**B0416.7 – Uncharacterized protein B0416.7, Caenorhabditis elegans**

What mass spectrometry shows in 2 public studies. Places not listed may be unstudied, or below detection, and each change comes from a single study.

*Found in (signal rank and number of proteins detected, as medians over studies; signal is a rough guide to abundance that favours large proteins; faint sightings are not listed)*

- dauer larva  no. 1900 of 3100 (1 study)
- whole organism  no. 2900 of 5300 (1 study)

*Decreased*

- whole daf-2(e1370) mutant Caenorhabditis elegans larvae | L3 larvae (exiting dauer) vs dauer larvae | quantified only in dauer (n=3)